Title: Protein abundance in human ChiPS4 induced pluripotent stem cells, parental and SUMO-tagged lines combined (rows 1–350 of 3851)

Crude whole-cell extracts were made from the human induced pluripotent stem cell line ChiPS4 and from two ChiPS4 derivatives. The derivatives stably express His-tagged SUMO1 or SUMO2 carrying a C-terminal KGG mutation, made as a fusion with mCherry that cellular SUMO proteases cleave off. The tagged lines were built for mapping SUMO modification sites, and all three lines were grown as undifferentiated colonies. Proteins were separated by SDS-PAGE, each lane was cut into slices, and the slices were measured by label-free mass spectrometry, with results from all three lines combined here.

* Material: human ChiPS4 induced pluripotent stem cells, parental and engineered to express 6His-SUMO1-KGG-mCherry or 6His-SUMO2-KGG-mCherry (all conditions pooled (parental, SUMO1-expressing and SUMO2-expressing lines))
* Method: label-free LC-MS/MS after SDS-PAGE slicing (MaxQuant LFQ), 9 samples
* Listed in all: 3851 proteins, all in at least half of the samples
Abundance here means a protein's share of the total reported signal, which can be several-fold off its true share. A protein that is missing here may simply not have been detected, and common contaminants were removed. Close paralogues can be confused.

1. ACTB, Actin, cytoplasmic 1  3.1%
2. H2AC20/H2AC18, Histone H2A type 2-C  3%
3. H4C1, Histone H4  2.4%
4. H2BC14/H2BC15/H2BC9/…, Histone H2B type 1-M  2%
5. HSP90AB1, Heat shock protein HSP 90-beta  1.5%
6. GAPDH, Glyceraldehyde-3-phosphate dehydrogenase  1.3%
7. H3C15/H3-3A/H3C1/…, Histone H3.2  1.1%
8. TUBA1B, Tubulin alpha-1B chain  1.1%
9. PPIA, Peptidyl-prolyl cis-trans isomerase A  1%
10. EEF1A1/EEF1A1P5, Elongation factor 1-alpha 1  1%
11. ENO1, Alpha-enolase  0.99%
12. NPM1, Nucleophosmin  0.98%
13. PFN1, Profilin-1  0.95%
14. TUBB4B, Tubulin beta-4B chain  0.91%
15. LDHB, L-lactate dehydrogenase B chain  0.9%
16. HNRNPA1, Heterogeneous nuclear ribonucleoprotein A1  0.85%
17. HSPA8, Heat shock cognate 71 kDa protein  0.84%
18. CFL1, Cofilin-1  0.83%
19. TPI1, Triosephosphate isomerase  0.72%
20. GSTP1, Glutathione S-transferase P  0.69%
21. PRDX1, Peroxiredoxin-1  0.67%
22. HSPD1, 60 kDa heat shock protein, mitochondrial  0.66%
23. PKM, Pyruvate kinase PKM  0.64%
24. EEF2, Elongation factor 2  0.54%
25. RPSA, Small ribosomal subunit protein uS2  0.52%
26. FLNA, Filamin-A  0.52%
27. LDHA, L-lactate dehydrogenase A chain  0.5%
28. PGAM1, Phosphoglycerate mutase 1  0.5%
29. HNRNPA2B1, Heterogeneous nuclear ribonucleoproteins A2/B1  0.49%
30. RPS18, Small ribosomal subunit protein uS13  0.46%
31. YWHAE, 14-3-3 protein epsilon  0.43%
32. RPS7, Small ribosomal subunit protein eS7  0.42%
33. YWHAZ, 14-3-3 protein zeta/delta  0.41%
34. ANXA2/ANXA2P2, Annexin A2  0.41%
35. NCL, Nucleolin  0.41%
36. PRDX6, Peroxiredoxin-6  0.4%
37. RPLP0, Large ribosomal subunit protein uL10  0.4%
38. RPS16, Small ribosomal subunit protein uS9  0.39%
39. RAN, GTP-binding nuclear protein Ran  0.37%
40. ANXA5, Annexin A5  0.36%
41. HNRNPC, Heterogeneous nuclear ribonucleoproteins C1/C2  0.36%
42. RPS13, Small ribosomal subunit protein uS15  0.35%
43. MYH9, Myosin-9  0.35%
44. RPS3, Small ribosomal subunit protein uS3  0.34%
45. RPL7, Large ribosomal subunit protein uL30  0.33%
46. HSPA5, Endoplasmic reticulum chaperone BiP  0.33%
47. RPS27A, Ubiquitin-ribosomal protein eS31 fusion protein  0.32%
48. VCL, Vinculin  0.32%
49. TKT, Transketolase  0.32%
50. HSP90AA1, Heat shock protein HSP 90-alpha  0.32%
51. PDIA3, Protein disulfide-isomerase A3  0.3%
52. NME2, Nucleoside diphosphate kinase B  0.29%
53. MDH2, Malate dehydrogenase, mitochondrial  0.29%
54. SERPINH1, Serpin H1  0.29%
55. ALDOA, Fructose-bisphosphate aldolase A  0.28%
56. KRT8, Keratin, type II cytoskeletal 8  0.27%
57. RPS3A, Small ribosomal subunit protein eS1  0.27%
58. ATP5F1A, ATP synthase F(1) complex subunit alpha, mitochondrial  0.27%
59. HNRNPK, Heterogeneous nuclear ribonucleoprotein K  0.26%
60. TUBB, Tubulin beta chain  0.26%
61. RPS17, Small ribosomal subunit protein eS17  0.25%
62. HNRNPU, Heterogeneous nuclear ribonucleoprotein U  0.25%
63. RPS4X, Small ribosomal subunit protein eS4, X isoform  0.25%
64. PHB2, Prohibitin-2  0.25%
65. RPS10, Small ribosomal subunit protein eS10  0.24%
66. RPS9, Small ribosomal subunit protein uS4  0.24%
67. ATP5F1B, ATP synthase F(1) complex subunit beta, mitochondrial  0.24%
68. KRT18, Keratin, type I cytoskeletal 18  0.24%
69. EIF4A1, Eukaryotic initiation factor 4A-I  0.24%
70. EZR, Ezrin  0.24%
71. FASN, Fatty acid synthase  0.23%
72. TUBB2B, Tubulin beta-2B chain  0.23%
73. HSP90B1, Endoplasmin  0.23%
74. SLC25A5, ADP/ATP translocase 2  0.23%
75. RPS12, Small ribosomal subunit protein eS12  0.22%
76. RPS19, Small ribosomal subunit protein eS19  0.22%
77. PGK1, Phosphoglycerate kinase 1  0.22%
78. PHB1, Prohibitin 1  0.21%
79. RACK1, Small ribosomal subunit protein RACK1  0.21%
80. RPL13, Large ribosomal subunit protein eL13  0.21%
81. EEF1D, Elongation factor 1-delta  0.2%
82. H1-3, Histone H1.3  0.2%
83. FLNB, Filamin-B  0.2%
84. RPL7A, Large ribosomal subunit protein eL8  0.19%
85. ANXA1, Annexin A1  0.19%
86. RPS2, Small ribosomal subunit protein uS5  0.19%
87. RPS25, Small ribosomal subunit protein eS25  0.19%
88. CLTC, Clathrin heavy chain 1  0.19%
89. EEF1G, Elongation factor 1-gamma  0.18%
90. RPS8, Small ribosomal subunit protein eS8  0.18%
91. RPL13A, Large ribosomal subunit protein uL13  0.18%
92. VIM, Vimentin  0.18%
93. HSPA9, Stress-70 protein, mitochondrial  0.18%
94. VCP, Transitional endoplasmic reticulum ATPase  0.18%
95. PPIB, Peptidyl-prolyl cis-trans isomerase B  0.17%
96. PTBP1, Polypyrimidine tract-binding protein 1  0.17%
97. RPL9, Large ribosomal subunit protein uL6  0.17%
98. H1-5, Histone H1.5  0.17%
99. TPM1, Tropomyosin alpha-1 chain  0.17%
100. SRP14, Signal recognition particle 14 kDa protein  0.17%
101. XRCC5, X-ray repair cross-complementing protein 5  0.16%
102. RPL27, Large ribosomal subunit protein eL27  0.16%
103. APOE, Apolipoprotein E  0.16%
104. ARF1/ARF3, ADP-ribosylation factor 1  0.16%
105. RPS15A, Small ribosomal subunit protein uS8  0.16%
106. PEBP1, Phosphatidylethanolamine-binding protein 1  0.16%
107. CCT2, T-complex protein 1 subunit beta  0.16%
108. RPLP1, Large ribosomal subunit protein P1  0.16%
109. ACTN4, Alpha-actinin-4  0.16%
110. HSPE1, 10 kDa heat shock protein, mitochondrial  0.16%
111. RPL18, Large ribosomal subunit protein eL18  0.15%
112. TPM3, Tropomyosin alpha-3 chain  0.15%
113. SET, Protein SET  0.15%
114. RPL11, Large ribosomal subunit protein uL5  0.15%
115. SRSF3, Serine/arginine-rich splicing factor 3  0.15%
116. FABP5, Fatty acid-binding protein 5  0.15%
117. PRKDC, DNA-dependent protein kinase catalytic subunit  0.15%
118. TAGLN, Transgelin  0.15%
119. RPL8, Large ribosomal subunit protein uL2  0.15%
120. FLNC, Filamin-C  0.15%
121. SLC3A2, Amino acid transporter heavy chain SLC3A2  0.15%
122. RPS14, Small ribosomal subunit protein uS11  0.15%
123. RPS20, Small ribosomal subunit protein uS10  0.15%
124. RPL23A, Large ribosomal subunit protein uL23  0.15%
125. RPL10A, Large ribosomal subunit protein uL1  0.14%
126. EIF5A, Eukaryotic translation initiation factor 5A-1  0.14%
127. CSE1L, Exportin-2  0.14%
128. UGP2, UTP--glucose-1-phosphate uridylyltransferase  0.14%
129. LRPPRC, Leucine-rich PPR motif-containing protein, mitochondrial  0.14%
130. CACC_6His_SUMO1T95K_mCherry  0.14%
131. CLIC1, Chloride intracellular channel protein 1  0.14%
132. PHGDH, D-3-phosphoglycerate dehydrogenase  0.14%
133. RPS26/RPS26P11, Small ribosomal subunit protein eS26  0.14%
134. RPL12, Large ribosomal subunit protein uL11  0.14%
135. ACTC1/ACTA1/ACTA2/…, Actin, alpha cardiac muscle 1  0.14%
136. DYNC1H1, Cytoplasmic dynein 1 heavy chain 1  0.13%
137. NASP, Nuclear autoantigenic sperm protein  0.13%
138. PARK7, Parkinson disease protein 7  0.13%
139. CALR, Calreticulin  0.13%
140. CCT4, T-complex protein 1 subunit delta  0.13%
141. CCT3, T-complex protein 1 subunit gamma  0.13%
142. TAGLN2, Transgelin-2  0.13%
143. XRCC6, X-ray repair cross-complementing protein 6  0.13%
144. RPL5, Large ribosomal subunit protein uL18  0.13%
145. TRIM28, Transcription intermediary factor 1-beta  0.13%
146. PAICS, Bifunctional phosphoribosylaminoimidazole carboxylase/phosphoribosylaminoimidazole succinocarboxamide synthetase  0.13%
147. ATIC, Bifunctional purine biosynthesis protein ATIC  0.13%
148. YWHAG, 14-3-3 protein gamma  0.13%
149. GPI, Glucose-6-phosphate isomerase  0.13%
150. TCP1, T-complex protein 1 subunit alpha  0.12%
151. KPNA2, Importin subunit alpha-1  0.12%
152. HNRNPD, Heterogeneous nuclear ribonucleoprotein D0  0.12%
153. MYH10, Myosin-10  0.12%
154. SNRPD1, Small nuclear ribonucleoprotein Sm D1  0.12%
155. KPNB1, Importin subunit beta-1  0.12%
156. CCT8, T-complex protein 1 subunit theta  0.12%
157. HNRNPM, Heterogeneous nuclear ribonucleoprotein M  0.12%
158. RPL6, Large ribosomal subunit protein eL6  0.12%
159. HSPA4, Heat shock 70 kDa protein 4  0.12%
160. MATR3, Matrin-3  0.12%
161. CYCS, Cytochrome c  0.12%
162. HMGB1, High mobility group protein B1  0.12%
163. PABPC1, Polyadenylate-binding protein 1  0.12%
164. RPL4, Large ribosomal subunit protein uL4  0.12%
165. BTF3, Transcription factor BTF3  0.12%
166. PARP1, Poly [ADP-ribose] polymerase 1  0.12%
167. PRDX3, Thioredoxin-dependent peroxide reductase, mitochondrial  0.12%
168. RPS5, Small ribosomal subunit protein uS7  0.12%
169. RPL22, Large ribosomal subunit protein eL22  0.12%
170. AARS1, Alanine--tRNA ligase, cytoplasmic  0.11%
171. RPL31, Large ribosomal subunit protein eL31  0.11%
172. GDI2, Rab GDP dissociation inhibitor beta  0.11%
173. RPS6, Small ribosomal subunit protein eS6  0.11%
174. MDH1, Malate dehydrogenase, cytoplasmic  0.11%
175. EIF3A, Eukaryotic translation initiation factor 3 subunit A  0.11%
176. DHX9, ATP-dependent RNA helicase A  0.11%
177. PRDX2, Peroxiredoxin-2  0.11%
178. UBA1, Ubiquitin-like modifier-activating enzyme 1  0.11%
179. SFPQ, Splicing factor, proline- and glutamine-rich  0.11%
180. PDLIM1, PDZ and LIM domain protein 1  0.11%
181. IPO5, Importin-5  0.11%
182. UCHL1, Ubiquitin carboxyl-terminal hydrolase isozyme L1  0.11%
183. CCT6A, T-complex protein 1 subunit zeta  0.11%
184. HNRNPF, Heterogeneous nuclear ribonucleoprotein F  0.11%
185. NACA, Nascent polypeptide-associated complex subunit alpha  0.11%
186. MTHFD1, C-1-tetrahydrofolate synthase, cytoplasmic  0.11%
187. PSMA2, Proteasome subunit alpha type-2  0.11%
188. CNN2, Calponin-2  0.11%
189. RPL23, Large ribosomal subunit protein uL14  0.11%
190. PTMA, Prothymosin alpha  0.11%
191. RPS21, Small ribosomal subunit protein eS21  0.11%
192. SNRPE, Small nuclear ribonucleoprotein E  0.1%
193. CKB, Creatine kinase B-type  0.1%
194. LIN28A, Protein lin-28 homolog A  0.1%
195. CACYBP, Calcyclin-binding protein  0.1%
196. PDIA6, Protein disulfide-isomerase A6  0.1%
197. DDX5, Probable ATP-dependent RNA helicase DDX5  0.1%
198. RPS11, Small ribosomal subunit protein uS17  0.1%
199. HNRNPA3, Heterogeneous nuclear ribonucleoprotein A3  0.1%
200. FSCN1, Fascin  0.099%
201. MYL6, Myosin light polypeptide 6  0.098%
202. ATP5PO, ATP synthase peripheral stalk subunit OSCP, mitochondrial  0.097%
203. DDX21, Nucleolar RNA helicase 2  0.097%
204. L1TD1, LINE-1 type transposase domain-containing protein 1  0.096%
205. YWHAB, 14-3-3 protein beta/alpha  0.095%
206. AHCY, Adenosylhomocysteinase  0.095%
207. LMNB1, Lamin-B1  0.095%
208. CCT5, T-complex protein 1 subunit epsilon  0.094%
209. IQGAP1, Ras GTPase-activating-like protein IQGAP1  0.094%
210. PCBP2, Poly(rC)-binding protein 2  0.094%
211. PGD, 6-phosphogluconate dehydrogenase, decarboxylating  0.094%
212. FKBP4, Peptidyl-prolyl cis-trans isomerase FKBP4  0.093%
213. MAPRE1, Microtubule-associated protein RP/EB family member 1  0.093%
214. H2AC6/H2AC25/H2AC4, Histone H2A type 1-C  0.092%
215. RBMX, RNA-binding motif protein, X chromosome  0.092%
216. RPS23, Small ribosomal subunit protein uS12  0.091%
217. RPL10, Large ribosomal subunit protein uL16  0.091%
218. PSMA7, Proteasome subunit alpha type-7  0.09%
219. SRSF7, Serine/arginine-rich splicing factor 7  0.09%
220. SND1, Staphylococcal nuclease domain-containing protein 1  0.09%
221. MCM3, DNA replication licensing factor MCM3  0.09%
222. YWHAH, 14-3-3 protein eta  0.089%
223. H2BC21/H2BC3/H2BC17/…, Histone H2B type 2-E  0.089%
224. PCNA, Proliferating cell nuclear antigen  0.088%
225. P4HB, Protein disulfide-isomerase  0.088%
226. HNRNPL, Heterogeneous nuclear ribonucleoprotein L  0.087%
227. NONO, Non-POU domain-containing octamer-binding protein  0.086%
228. VDAC2, Non-selective voltage-gated ion channel VDAC2  0.086%
229. ERP29, Endoplasmic reticulum resident protein 29  0.086%
230. KIFC1, Kinesin-like protein KIFC1  0.086%
231. PSAT1, Phosphoserine aminotransferase  0.085%
232. GANAB, Neutral alpha-glucosidase AB  0.085%
233. IGF2BP1, Insulin-like growth factor 2 mRNA-binding protein 1  0.085%
234. ILF3, Interleukin enhancer-binding factor 3  0.085%
235. VDAC1, Non-selective voltage-gated ion channel VDAC1  0.085%
236. ILF2, Interleukin enhancer-binding factor 2  0.084%
237. PNP, Purine nucleoside phosphorylase  0.084%
238. RPL19, Large ribosomal subunit protein eL19  0.084%
239. RAB11B/RAB11A, Ras-related protein Rab-11B  0.084%
240. RPL26, Large ribosomal subunit protein uL24  0.084%
241. SRSF1, Serine/arginine-rich splicing factor 1  0.083%
242. IDH1, Isocitrate dehydrogenase [NADP] cytoplasmic  0.083%
243. RPL28, Large ribosomal subunit protein eL28  0.083%
244. RPL17, Large ribosomal subunit protein uL22  0.083%
245. SPTAN1, Spectrin alpha chain, non-erythrocytic 1  0.083%
246. HNRNPH3, Heterogeneous nuclear ribonucleoprotein H3  0.082%
247. YBX1, Y-box-binding protein 1  0.082%
248. ACTN1, Alpha-actinin-1  0.082%
249. RPL15, Large ribosomal subunit protein eL15  0.082%
250. NAP1L1, Nucleosome assembly protein 1-like 1  0.081%
251. EIF4H, Eukaryotic translation initiation factor 4H  0.081%
252. RPL3, Large ribosomal subunit protein uL3  0.08%
253. RPS24, Small ribosomal subunit protein eS24  0.08%
254. SPTBN1, Spectrin beta chain, non-erythrocytic 1  0.08%
255. RPS15, Small ribosomal subunit protein uS19  0.08%
256. MCM7, DNA replication licensing factor MCM7  0.079%
257. TUFM, Elongation factor Tu, mitochondrial  0.079%
258. SLC25A3, Solute carrier family 25 member 3  0.079%
259. CCT7, T-complex protein 1 subunit eta  0.079%
260. NES, Nestin  0.078%
261. PLEC, Plectin  0.078%
262. CALD1, Caldesmon  0.078%
263. RPL35, Large ribosomal subunit protein uL29  0.077%
264. CLIC4, Chloride intracellular channel protein 4  0.076%
265. HNRNPAB, Heterogeneous nuclear ribonucleoprotein A/B  0.076%
266. DUT, Deoxyuridine 5'-triphosphate nucleotidohydrolase, mitochondrial  0.076%
267. CBR1, Carbonyl reductase [NADPH] 1  0.076%
268. CAD, Multifunctional protein CAD  0.075%
269. TOP2A, DNA topoisomerase 2-alpha  0.075%
270. YWHAQ, 14-3-3 protein theta  0.075%
271. RAB1B, Ras-related protein Rab-1B  0.075%
272. RAB7A, Ras-related protein Rab-7a  0.075%
273. COTL1, Coactosin-like protein  0.074%
274. PDIA4, Protein disulfide-isomerase A4  0.074%
275. EPRS1, Bifunctional glutamate/proline--tRNA ligase  0.073%
276. GARS1, Glycine--tRNA ligase  0.073%
277. CTSD, Cathepsin D  0.072%
278. GCN1, Stalled ribosome sensor GCN1  0.072%
279. HNRNPA0, Heterogeneous nuclear ribonucleoprotein A0  0.072%
280. SYNCRIP, Heterogeneous nuclear ribonucleoprotein Q  0.071%
281. DPYSL3, Dihydropyrimidinase-related protein 3  0.071%
282. SALL2, Sal-like protein 2  0.07%
283. STIP1, Stress-induced-phosphoprotein 1  0.07%
284. DPYSL2, Dihydropyrimidinase-related protein 2  0.07%
285. IMPDH2, Inosine-5'-monophosphate dehydrogenase 2  0.069%
286. SNRPD2, Small nuclear ribonucleoprotein Sm D2  0.069%
287. PSMA1, Proteasome subunit alpha type-1  0.069%
288. RPL38, Large ribosomal subunit protein eL38  0.069%
289. MAP4, Microtubule-associated protein 4  0.068%
290. PPP2R1A, Serine/threonine-protein phosphatase 2A 65 kDa regulatory subunit A alpha isoform  0.068%
291. HSPB1, Heat shock protein beta-1  0.068%
292. AASS, Alpha-aminoadipic semialdehyde synthase, mitochondrial  0.068%
293. SSBP1, Single-stranded DNA-binding protein, mitochondrial  0.067%
294. CRABP1, Cellular retinoic acid-binding protein 1  0.066%
295. TALDO1, Transaldolase  0.066%
296. PRDX5, Peroxiredoxin-5, mitochondrial  0.066%
297. ANXA3, Annexin A3  0.066%
298. PSMA5, Proteasome subunit alpha type-5  0.066%
299. PSMB5, Proteasome subunit beta type-5  0.065%
300. SSB, Lupus La protein  0.065%
301. EEF1B2, Elongation factor 1-beta  0.065%
302. SFN, 14-3-3 protein sigma  0.065%
303. RPL27A, Large ribosomal subunit protein uL15  0.065%
304. KHSRP, Far upstream element-binding protein 2  0.065%
305. GLO1, Lactoylglutathione lyase  0.065%
306. PSMB2, Proteasome subunit beta type-2  0.065%
307. TPM4, Tropomyosin alpha-4 chain  0.063%
308. TARS1, Threonine--tRNA ligase 1, cytoplasmic  0.063%
309. HK1, Hexokinase-1  0.063%
310. RPL21, Large ribosomal subunit protein eL21  0.063%
311. AKR1B1, Aldo-keto reductase family 1 member B1  0.063%
312. DDX39B, Spliceosome RNA helicase DDX39B  0.063%
313. MAP1B, Microtubule-associated protein 1B  0.063%
314. CDK1, Cyclin-dependent kinase 1  0.062%
315. RPN1, Dolichyl-diphosphooligosaccharide--protein glycosyltransferase subunit 1  0.062%
316. UBE2L3, Ubiquitin-conjugating enzyme E2 L3  0.062%
317. RANBP1, Ran-specific GTPase-activating protein  0.062%
318. TLN1, Talin-1  0.062%
319. HYOU1, Hypoxia up-regulated protein 1  0.061%
320. ACLY, ATP-citrate synthase  0.061%
321. H2AZ2/H2AZ1, Histone H2A.V  0.061%
322. SF3B1, Splicing factor 3B subunit 1  0.06%
323. ARHGDIA, Rho GDP-dissociation inhibitor 1  0.06%
324. SUB1, Activated RNA polymerase II transcriptional coactivator p15  0.06%
325. HMGA1, High mobility group protein HMG-I/HMG-Y  0.06%
326. EIF2S1, Eukaryotic translation initiation factor 2 subunit 1  0.06%
327. NUDT21, Cleavage and polyadenylation specificity factor subunit 5  0.059%
328. ATP5PD, ATP synthase peripheral stalk subunit d, mitochondrial  0.059%
329. EIF4G1, Eukaryotic translation initiation factor 4 gamma 1  0.058%
330. SNRPD3, Small nuclear ribonucleoprotein Sm D3  0.058%
331. FUS, RNA-binding protein FUS  0.058%
332. RPL14, Large ribosomal subunit protein eL14  0.058%
333. HNRNPH1, Heterogeneous nuclear ribonucleoprotein H  0.058%
334. DDX3X, ATP-dependent RNA helicase DDX3X  0.058%
335. ANXA6, Annexin A6  0.057%
336. SHMT2, Serine hydroxymethyltransferase, mitochondrial  0.057%
337. UBE2N/UBE2NL, Ubiquitin-conjugating enzyme E2 N  0.056%
338. SERBP1, SERPINE1 mRNA-binding protein 1  0.056%
339. CAND1, Cullin-associated NEDD8-dissociated protein 1  0.056%
340. RPL29, Large ribosomal subunit protein eL29  0.055%
341. DNMT3B, DNA (cytosine-5)-methyltransferase 3B  0.055%
342. RPL35A, Large ribosomal subunit protein eL33  0.055%
343. GART, Trifunctional purine biosynthetic protein adenosine-3  0.055%
344. PRPF8, Pre-mRNA-processing-splicing factor 8  0.055%
345. APEX1, DNA repair nuclease/redox regulator APEX1  0.054%
346. SNRNP200, U5 small nuclear ribonucleoprotein 200 kDa helicase  0.054%
347. LARS1, Leucine--tRNA ligase, cytoplasmic  0.054%
348. HSP90AB2P, Putative heat shock protein HSP 90-beta 2  0.054%
349. RRBP1, Ribosome-binding protein 1  0.054%
350. SNRPA1, U2 small nuclear ribonucleoprotein A'  0.054%

The most abundant proteins are cytoplasmic actin, the core histones, HSP90-beta, tubulins and many ribosomal proteins, as expected for rapidly dividing cultured cells. Glycolytic enzymes rank high, including GAPDH, alpha-enolase, triosephosphate isomerase, pyruvate kinase and both lactate dehydrogenase chains, with LDHB above LDHA. This fits the glycolysis-reliant metabolism of pluripotent stem cells. The nine replicates are triplicate cultures of three lines that all derive from the single ChiPS4 line, so they come from one donor and do not capture variation between individuals.